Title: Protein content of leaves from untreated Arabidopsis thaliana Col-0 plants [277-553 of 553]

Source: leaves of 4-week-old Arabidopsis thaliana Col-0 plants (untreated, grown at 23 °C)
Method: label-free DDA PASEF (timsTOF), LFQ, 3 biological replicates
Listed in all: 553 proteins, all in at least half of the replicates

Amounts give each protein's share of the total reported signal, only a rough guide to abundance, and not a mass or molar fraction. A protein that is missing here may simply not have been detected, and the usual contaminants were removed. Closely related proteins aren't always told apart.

Gene name	Protein id	Description	Abundance (%)
MPPbeta	Q42290	Probable mitochondrial-processing peptidase subunit beta, mitochondrial	0.044
PDH2	Q38799	Pyruvate dehydrogenase E1 component subunit beta-1, mitochondrial	0.044
At2g33210	Q8L7B5	Chaperonin CPN60-like 1, mitochondrial	0.043
MDAR5	P92947	Monodehydroascorbate reductase, chloroplastic/mitochondrial	0.043
VHA-C	Q9SDS7	V-type proton ATPase subunit C	0.043
RPS8A/RPS8B	Q93VG5	Small ribosomal subunit protein eS8z	0.043
MSD1	O81235	Superoxide dismutase [Mn] 1, mitochondrial	0.042
RPT6A/RPT6B	Q9C5U3	26S proteasome regulatory subunit 8 homolog A	0.042
MRH10.13	Q9FNC4	HAD superfamily, subfamily IIIB acid phosphatase	0.042
CDSP32	Q9SGS4	Thioredoxin-like protein CDSP32, chloroplastic	0.042
At3g58610	Q05758	Ketol-acid reductoisomerase, chloroplastic	0.041
At5g02240	Q94EG6	Uncharacterized protein At5g02240	0.041
CHLM	Q9SW18	Magnesium protoporphyrin IX methyltransferase, chloroplastic	0.041
LPD2	F4JLP5	Dihydrolipoyl dehydrogenase 2, chloroplastic	0.041
rps12-A	P62126	Small ribosomal subunit protein uS12cz/uS12cy	0.041
DXR	Q9XFS9	1-deoxy-D-xylulose 5-phosphate reductoisomerase, chloroplastic	0.041
GLN1-2/GLN1-3	Q8LCE1	Glutamine synthetase cytosolic isozyme 1-2	0.04
RPL10	Q9FY50	Large ribosomal subunit protein uL10c	0.04
TUBB5	P29513	Tubulin beta-5 chain	0.04
AT9943_LOCUS8556	A0A7G2EGK1	(thale cress) hypothetical protein	0.039
At3g05900	A0A7G2EKC8	(thale cress) hypothetical protein	0.039
At3g26450	Q9LIN0	Major latex protein, putative	0.039
AXX17_At3g08030	A0A384KZ65	(thale cress) hypothetical protein	0.039
T12E18_90	Q9M2U7	AT3g54400/T12E18_90	0.039
CPN60B2	Q9LJE4	Chaperonin 60 subunit beta 2, chloroplastic	0.038
RPL32A	P49211	Large ribosomal subunit protein eL32z	0.038
NIR1	Q39161	Ferredoxin--nitrite reductase, chloroplastic	0.038
CLPP6	Q9SAA2	ATP-dependent Clp protease proteolytic subunit 6, chloroplastic	0.038
PGK3	Q9SAJ4	Phosphoglycerate kinase 3, cytosolic	0.038
FDH1	Q9S7E4	Formate dehydrogenase, chloroplastic/mitochondrial	0.037
CYP38	Q9SSA5	Peptidyl-prolyl cis-trans isomerase CYP38, chloroplastic	0.037
ADG2	P55229	Glucose-1-phosphate adenylyltransferase large subunit 1, chloroplastic	0.037
MEE59	O23157	AT4g37300/C7A10_60	0.037
RPL17A	Q93VI3	Large ribosomal subunit protein uL22z	0.037
BIP2/BIP1	Q39043	Heat shock 70 kDa protein BIP2	0.037
OASA1	P47998	Cysteine synthase 1	0.037
RPL23A	P49690	Large ribosomal subunit protein uL14x/uL14z/uL14y	0.037
VDAC3	Q9SMX3	Mitochondrial outer membrane protein porin 3	0.037
rps18	P56807	Small ribosomal subunit protein bS18c	0.037
At2g30620	P26569	Histone H1.2	0.036
CFBP1	P25851	Fructose-1,6-bisphosphatase 1, chloroplastic	0.036
TUBB4	P24636	Tubulin beta-4 chain	0.036
PAP3	O82291	Probable plastid-lipid-associated protein 3, chloroplastic	0.036
TCTP1	P31265	Translationally-controlled tumor protein 1	0.035
HSP70-15/HSP70-14	F4HQD4	Heat shock 70 kDa protein 15	0.035
FTSH8	Q8W585	ATP-dependent zinc metalloprotease FTSH 8, chloroplastic	0.035
CRD1	Q9M591	Magnesium-protoporphyrin IX monomethyl ester [oxidative] cyclase, chloroplastic	0.035
At1g06690	Q94A68	Uncharacterized oxidoreductase At1g06690, chloroplastic	0.034
At1g09640	O04487	Probable elongation factor 1-gamma 1	0.034
RPS2C	P49688	Small ribosomal subunit protein uS5x	0.034
DPE2	Q8RXD9	4-alpha-glucanotransferase DPE2	0.034
HEMB1	Q9SFH9	Delta-aminolevulinic acid dehydratase 1, chloroplastic	0.034
AT1G04420	Q8VZ23	NAD(P)-linked oxidoreductase superfamily protein	0.034
PAC1	O81148	Proteasome subunit alpha type-4-A	0.033
MNJ8.18	Q93Z11	AT5g37360/MNJ8_150	0.033
HSBP	Q8GW48	Heat shock factor-binding protein	0.033
CBBY	Q94K71	CBBY-like protein	0.033
PAP1	O81439	Probable plastid-lipid-associated protein 1, chloroplastic	0.032
CYFBP	Q9MA79	Fructose-1,6-bisphosphatase, cytosolic	0.032
RPL22C	Q9FE58	Large ribosomal subunit protein eL22y	0.032
BTR1	Q9LZ82	Protein BTR1	0.032
NIT3	P46010	Nitrilase 3	0.031
GLX1	O65398	Lactoylglutathione lyase GLX1	0.031
PAE2/PAE1	Q42134	Proteasome subunit alpha type-5-B	0.031
PAP4	Q9LU85	Probable plastid-lipid-associated protein 4, chloroplastic	0.031
RABA2A/RABA1G/RABA1C/…	O04486	Ras-related protein RABA2a	0.03
PER12	Q96520	Peroxidase 12	0.03
GLYR1	Q9LSV0	Glyoxylate/succinic semialdehyde reductase 1	0.03
RPL4D	P49691	Large ribosomal subunit protein uL4y	0.03
At1g29880	O23627	Glycine--tRNA ligase, mitochondrial 1	0.03
AAE3	Q9SMT7	Oxalate--CoA ligase	0.03
CYTC-1	O23138	Cytochrome c-1	0.03
PSRP5	Q9LER7	Large ribosomal subunit protein cL37	0.03
NADP-ME2	Q9LYG3	NADP-dependent malic enzyme 2	0.029
PBA1	Q8LD27	Proteasome subunit beta type-6	0.029
PDX13	Q8L940	Pyridoxal 5'-phosphate synthase subunit PDX1.3	0.029
CAD7	Q02971	Cinnamyl alcohol dehydrogenase 7	0.029
F4F15.340	Q9SUY2	AT3g52230/F4F15_340	0.029
RPL35A/RPL35C	Q9SF53	Large ribosomal subunit protein uL29z	0.028
HSP90-5	Q9SIF2	Heat shock protein 90-5, chloroplastic	0.028
RGGC	Q9LVT8	RGG repeats nuclear RNA binding protein C	0.028
RPL17	Q9M385	Large ribosomal subunit protein bL17c	0.028
MTHFR1	Q9SE60	Methylenetetrahydrofolate reductase (NADH) 1	0.028
HSP70-7	Q9LTX9	Heat shock 70 kDa protein 7, chloroplastic	0.028
TRX3	Q42403	Thioredoxin H3	0.027
DIT2-1	Q9FMF7	Dicarboxylate transporter 2.1, chloroplastic	0.027
At3g20820	Q9LT39	Leucine-rich repeat (LRR) family protein	0.027
CAT3	Q42547	Catalase-3	0.027
At3g52300	Q9FT52	ATP synthase subunit d, mitochondrial	0.027
AXX17_At3g54180	A0A178VA61	Rhodanese domain-containing protein	0.027
SFGH	Q8LAS8	S-formylglutathione hydrolase	0.027
RPL10A	Q93VT9	Large ribosomal subunit protein uL16z	0.027
TIC110	Q8LPR9	Protein TIC110, chloroplastic	0.026
ASP5	P46248	Aspartate aminotransferase, chloroplastic	0.026
RPL18B/RPL18A	P42791	Large ribosomal subunit protein eL18y	0.026
PATL2	Q56ZI2	Patellin-2	0.026
At1g07660	P59259	Histone H4	0.026
At1g29670	Q9C7N4	GDSL esterase/lipase At1g29670	0.026
ZEP	Q9FGC7	Zeaxanthin epoxidase, chloroplastic	0.026
ADH2	Q96533	Alcohol dehydrogenase class-3	0.026
PAP8	Q941D3	Probable plastid-lipid-associated protein 8, chloroplastic	0.025
CPN10	P34893	10 kDa chaperonin, mitochondrial	0.025
At2g20420	O82662	Succinate--CoA ligase [ADP-forming] subunit beta, mitochondrial	0.025
RPL7AB	Q9LZH9	Large ribosomal subunit protein eL8y	0.025
FLU	Q940U6	Protein FLUORESCENT IN BLUE LIGHT, chloroplastic	0.024
At2g44060	O80576	Similar to late embryogenesis abundant proteins	0.024
At1g24360	P33207	3-oxoacyl-[acyl-carrier-protein] reductase, chloroplastic	0.023
ERD10	P42759	Dehydrin ERD10	0.023
AT9943_LOCUS7	A0A7G2DRX4	Pyruvate dehydrogenase E1 component subunit alpha	0.023
GRF6	P48349	14-3-3-like protein G-BOX factor 14 lambda	0.023
BCAT3	Q9M401	Branched-chain-amino-acid aminotransferase 3, chloroplastic	0.023
FTSZ2-1	O82533	Cell division protein FtsZ homolog 2-1, chloroplastic	0.023
LHCA1	Q01667	Chlorophyll a-b binding protein 6, chloroplastic	0.023
ACO1	Q42560	Aconitate hydratase 1	0.023
SECA1	Q9SYI0	Protein translocase subunit SECA1, chloroplastic	0.023
METK3	Q9SJL8	S-adenosylmethionine synthase 3	0.022
SBT1.4	Q9LVJ1	Subtilisin-like protease SBT1.4	0.022
TIM	Q9SKP6	Triosephosphate isomerase, chloroplastic	0.022
BCA4	Q94CE4	Beta carbonic anhydrase 4	0.022
PNSB2	Q94AQ8	Photosynthetic NDH subunit of subcomplex B 2, chloroplastic	0.022
MSRB2/MSRB9/MSRB3	Q9C5C8	Peptide methionine sulfoxide reductase B2, chloroplastic	0.022
CHC1	Q0WNJ6	Clathrin heavy chain 1	0.022
XTH4	Q39099	Xyloglucan endotransglucosylase/hydrolase protein 4	0.022
T23J7.130	Q9STT3	Aldose 1-epimerase	0.021
ANN1	Q9SYT0	Annexin D1	0.021
At5g47030	Q96252	ATP synthase subunit delta', mitochondrial	0.021
AMY3	Q94A41	Alpha-amylase 3, chloroplastic	0.021
accD	P56765	Acetyl-coenzyme A carboxylase carboxyl transferase subunit beta, chloroplastic	0.021
EMB3003	Q9C8P0	Dihydrolipoyllysine-residue acetyltransferase component 5 of pyruvate dehydrogenase complex, chloroplastic	0.021
At5g58330	Q8H1E2	Malate dehydrogenase [NADP], chloroplastic	0.021
OMT1	Q9FK25	Flavone 3'-O-methyltransferase 1	0.021
FQR1/At4g27270	Q9LSQ5	NAD(P)H dehydrogenase (quinone) FQR1	0.02
QCR7-1/QCR7-2	Q9SUU5	Cytochrome b-c1 complex subunit 7-1, mitochondrial	0.02
F25A4.12	Q9SSG7	F25A4.12 protein	0.02
At1g01800	Q94K30	AT1G01800 protein	0.02
SOQ1	Q8VZ10	Protein SUPPRESSOR OF QUENCHING 1, chloroplastic	0.019
RPS3AA	Q9CAV0	Small ribosomal subunit protein eS1z	0.019
TUBB8	P29516	Tubulin beta-8 chain	0.019
AXS2	Q9SGE0	UDP-D-apiose/UDP-D-xylose synthase 2	0.019
VHA-a3	Q8W4S4	V-type proton ATPase subunit a3	0.019
MFP1	Q9LW85	MAR-binding filament-like protein 1	0.019
HSP90-7	Q9STX5	Endoplasmin homolog	0.019
EMB86	Q9FFC7	Alanine--tRNA ligase, chloroplastic/mitochondrial	0.019
PAP6	Q9LW57	Plastid-lipid-associated protein 6, chloroplastic	0.018
PGI1	Q8H103	Glucose-6-phosphate isomerase 1, chloroplastic	0.018
OOP	Q94AM1	Organellar oligopeptidase A, chloroplastic/mitochondrial	0.018
ALATS	P36428	Alanine--tRNA ligase	0.018
NIA2	P11035	Nitrate reductase [NADH] 2	0.018
PHOT1	O48963	Phototropin-1	0.018
PPC3-1.2/At4g28400	Q9SIU8	Probable protein phosphatase 2C 20	0.018
SBP2	Q93WN0	Selenium-binding protein 2	0.017
At2g19940	Q93Z70	Probable N-acetyl-gamma-glutamyl-phosphate reductase, chloroplastic	0.017
PDIL1-1	Q9XI01	Protein disulfide isomerase-like 1-1	0.017
At4g38220	C0Z224	N-acyl-aliphatic-L-amino acid amidohydrolase	0.017
PPD1	O23403	PsbP domain-containing protein 1, chloroplastic	0.017
MPPalpha1	Q9ZU25	Probable mitochondrial-processing peptidase subunit alpha-1, mitochondrial	0.017
RPS13B	P59224	Small ribosomal subunit protein uS15y	0.017
NQR	Q9LK88	NADPH:quinone oxidoreductase	0.017
FFC	P37107	Signal recognition particle subunit SRP54, chloroplastic	0.017
F26K24.7	Q9SF20	F26K24.7 protein	0.017
DGR2	Q94F20	Protein DUF642 L-GALACTONO-1,4-LACTONE-RESPONSIVE GENE 2	0.017
EMB3147	Q8RU07	[acyl-carrier-protein] S-malonyltransferase	0.016
PKP1	Q9LIK0	Plastidial pyruvate kinase 1, chloroplastic	0.016
CBSX2	Q9C5D0	CBS domain-containing protein CBSX2, chloroplastic	0.016
ACLB-1	Q9C522	ATP-citrate synthase beta chain protein 1	0.016
KEA1	Q9ZTZ7	K(+) efflux antiporter 1, chloroplastic	0.016
PRXIIF	Q9M7T0	Peroxiredoxin-2F, mitochondrial	0.015
RABG3F/RABG3E/RABG3C/…	Q9LS94	Ras-related protein RABG3f	0.015
HCF173	Q8W4D6	Protein HIGH CHLOROPHYLL FLUORESCENCE PHENOTYPE 173, chloroplastic	0.015
FTSH1	Q39102	ATP-dependent zinc metalloprotease FTSH 1, chloroplastic	0.015
RPL21	P51412	Large ribosomal subunit protein bL21c	0.015
At5g35170	Q8VYL1	Adenylate kinase 5, chloroplastic	0.015
At2g21960	Q9SJ03	Expressed protein	0.015
CCT4	Q9LV21	T-complex protein 1 subunit delta	0.015
RPL15B/RPL15A	Q8VYF1	Large ribosomal subunit protein eL15y	0.015
OVA6	Q9FYR6	Proline--tRNA ligase, chloroplastic/mitochondrial	0.014
CBSX3	Q9LEV3	CBS domain-containing protein CBSX3, mitochondrial	0.014
At2g27680/F15K20.22	Q9FPJ7	At2g27680	0.014
RPS5B/RPS5A	P51427	Small ribosomal subunit protein uS7y	0.014
ABCG36	Q9XIE2	ABC transporter G family member 36	0.014
CYP18-3	P34790	Peptidyl-prolyl cis-trans isomerase CYP18-3	0.013
PDIL2-1	O22263	Protein disulfide-isomerase like 2-1	0.013
CAC2	O04983	Biotin carboxylase, chloroplastic	0.013
SOX	Q9S850	Sulfite oxidase	0.013
IMPL1	Q94F00	Phosphatase IMPL1, chloroplastic	0.013
CCT8	Q94K05	T-complex protein 1 subunit theta	0.013
RPL28C	Q9M0E2	Large ribosomal subunit protein eL28y	0.013
At1g23190	O49299	Probable phosphoglucomutase, cytoplasmic 1	0.013
TIF3I1	Q38884	Eukaryotic translation initiation factor 3 subunit I	0.012
VDAC2	Q9FJX3	Mitochondrial outer membrane protein porin 2	0.012
PNSB1	Q9S9N6	Photosynthetic NDH subunit of subcomplex B 1, chloroplastic	0.012
LHCA5	Q9C639	Photosystem I chlorophyll a/b-binding protein 5, chloroplastic	0.012
SDH1-1	O82663	Succinate dehydrogenase [ubiquinone] flavoprotein subunit 1, mitochondrial	0.012
TOC159	O81283	Translocase of chloroplast 159, chloroplastic	0.012
DEGP1	O22609	Protease Do-like 1, chloroplastic	0.012
PNSL1	O80634	Photosynthetic NDH subunit of lumenal location 1, chloroplastic	0.012
HSP70-10	Q9LDZ0	Heat shock 70 kDa protein 10, mitochondrial	0.012
GSTU20	Q8L7C9	Glutathione S-transferase U20	0.012
ALAAT1	F4I7I0	Alanine aminotransferase 1, mitochondrial	0.012
At5g13850	Q6ICZ8	Nascent polypeptide-associated complex subunit alpha-like protein 3	0.012
PAF2/PAF1	O23712	Proteasome subunit alpha type-1-B	0.011
ASP1	P46643	Aspartate aminotransferase, mitochondrial	0.011
At3g13930	Q8RWN9	Dihydrolipoyllysine-residue acetyltransferase component 2 of pyruvate dehydrogenase complex, mitochondrial	0.011
APM1	Q8VZH2	Aminopeptidase M1	0.011
CLPB3	Q9LF37	Chaperone protein ClpB3, chloroplastic	0.011
ACT7/ACT4/ACT12	P53492	Actin-7	0.011
SKU5	Q9SU40	Monocopper oxidase-like protein SKU5	0.011
At1g32220	Q9FVR6	Uncharacterized protein At1g32220, chloroplastic	0.011
PURA1	Q9SKZ1	Transcription factor Pur-alpha 1	0.011
CBR2	P83291	NADH-cytochrome b5 reductase-like protein	0.011
NAA15	Q8VZM1	N-terminal acetyltransferase A complex auxiliary subunit NAA15	0.011
ABCI7	Q9LQK7	Protein ABCI7, chloroplastic	0.011
SEC31B	Q8L611	Protein transport protein SEC31 homolog B	0.011
RPN1A/RPN1B	Q9SIV2	26S proteasome non-ATPase regulatory subunit 2 homolog A	0.01
At1g17220	Q9SHI1	Translation initiation factor IF-2, chloroplastic	0.01
RGGB	O23593	RGG repeats nuclear RNA binding protein B	0.01
HSP70-9	Q8GUM2	Heat shock 70 kDa protein 9, mitochondrial	0.01
HBP5	Q8VZ90	SOUL heme-binding family protein	0.01
FTSZ1	Q42545	Cell division protein FtsZ homolog 1, chloroplastic	0.01
ALB3	Q8LBP4	Inner membrane protein ALBINO3, chloroplastic	0.0099
At4g34450	Q0WW26	Coatomer subunit gamma	0.0098
SQD1	O48917	UDP-sulfoquinovose synthase, chloroplastic	0.0096
GDI2	O24653	Guanosine nucleotide diphosphate dissociation inhibitor 2	0.0095
GSTF9	O80852	Glutathione S-transferase F9	0.0095
AED3	O04496	Aspartyl protease AED3	0.0093
At2g20360	Q9SK66	NADH dehydrogenase [ubiquinone] 1 alpha subcomplex subunit 9, mitochondrial	0.0093
RPN2	Q93Z16	Dolichyl-diphosphooligosaccharide--protein glycosyltransferase subunit 2	0.0092
MBF1A/MBF1B	Q9SJI8	Multiprotein-bridging factor 1a	0.0092
At5g52840	Q9FLX7	Probable NADH dehydrogenase [ubiquinone] 1 alpha subcomplex subunit 5, mitochondrial	0.0091
CYN	O22683	Cyanate hydratase	0.0091
DCD	F4HYF3	Bifunctional D-cysteine desulfhydrase/1-aminocyclopropane-1-carboxylate deaminase, mitochondrial	0.009
UCRY	Q94K78	Cytochrome b-c1 complex subunit 10, mitochondrial	0.0089
NMT2	Q944H0	Phosphoethanolamine N-methyltransferase 2	0.0089
EMB3004	Q9SQT8	Bifunctional 3-dehydroquinate dehydratase/shikimate dehydrogenase, chloroplastic	0.0089
TPP2	F4JVN6	Tripeptidyl-peptidase 2	0.0086
TOC75-3	Q9STE8	Protein TOC75-3, chloroplastic	0.0085
CLB	Q9LEX1	Calcium-dependent lipid-binding protein	0.0084
PGM2	Q9M9K1	Probable 2,3-bisphosphoglycerate-independent phosphoglycerate mutase 2	0.0082
At1g08110	Q8H0V3	Lactoylglutathione lyase	0.0081
AT9943_LOCUS19996	A0A7G2FC46	(thale cress) hypothetical protein	0.0079
FKBP62	Q38931	Peptidyl-prolyl cis-trans isomerase FKBP62	0.0078
PAG1	O23715	Proteasome subunit alpha type-3	0.0078
TLL1	F4HRB4	Triacylglycerol lipase-like 1	0.0078
SYT1	Q9SKR2	Synaptotagmin-1	0.0077
TIC40	Q9FMD5	Protein TIC 40, chloroplastic	0.0076
EIF(ISO)4G1	Q93ZT6	Eukaryotic translation initiation factor isoform 4G-1	0.0076
AHA11/AHA4	Q9LV11	ATPase 11, plasma membrane-type	0.0074
At5g48790	Q9FKB7	LOW PSII ACCUMULATION protein (DUF1995)	0.0074
CDC48A/CDC48E	P54609	Cell division control protein 48 homolog A	0.0073
F17O14.21	Q9C9Y5	Putative elongation factor P (EF-P)	0.0073
ACO2	Q94A28	Aconitate hydratase 2, mitochondrial	0.0071
ASP2	P46645	Aspartate aminotransferase, cytoplasmic isozyme 1	0.007
At5g13980	Q8LPJ3	Probable alpha-mannosidase At5g13980	0.0069
PAT	Q9SIE1	Bifunctional aspartate aminotransferase and glutamate/aspartate-prephenate aminotransferase	0.0069
AXX17_At1g14930	A0A178WEL2	(thale cress) hypothetical protein	0.0069
TIC55	Q9SK50	Protein TIC 55, chloroplastic	0.0068
RAD23C	Q84L31	Ubiquitin receptor RAD23c	0.0068
AT9943_LOCUS15448	A0A7G2EWV0	(thale cress) hypothetical protein	0.0066
PFK1	Q9M0F9	ATP-dependent 6-phosphofructokinase 1	0.0065
AT9943_LOCUS8144	A0A7G2EEI4	(thale cress) hypothetical protein	0.0062
WIN1	Q9M8M7	Acetylornithine aminotransferase, chloroplastic/mitochondrial	0.006
CLC2	O04209	Clathrin light chain 2	0.0058
NDPK3/NDK4	O49203	Nucleoside diphosphate kinase III, chloroplastic/mitochondrial	0.0058
MEC18.18	F4J8L7	Aha1 domain-containing protein	0.0057
MPO12.160	F4KHD5	A-kinase anchor-like protein	0.0057
RH37/RH11/RH52	Q84W89	DEAD-box ATP-dependent RNA helicase 37	0.0057
ROQH	Q8GYZ0	At4g31530	0.0054
MAM1/MAM2	Q9FG67	Methylthioalkylmalate synthase 1, chloroplastic	0.0051
VLN2	O81644	Villin-2	0.0047
GWD1	Q9SAC6	Alpha-glucan water dikinase 1, chloroplastic	0.0046
MDAR2	Q93WJ8	Monodehydroascorbate reductase 2	0.0045
EMB1027	O23247	Arginine--tRNA ligase, chloroplastic/mitochondrial	0.0041
At2g21385	A8MQF3	DNA primase	0.0031
At1g48610	Q94AD1	Putative DNA-binding protein At1g48610	0.003
At4g10320	F4JLM5	Isoleucine--tRNA ligase, cytoplasmic	0.0026
AOC2/AOC1	Q9LS02	Allene oxide cyclase 2, chloroplastic	0.0026
AT9943_LOCUS3985	A0A7G2E378	(thale cress) hypothetical protein	0.0011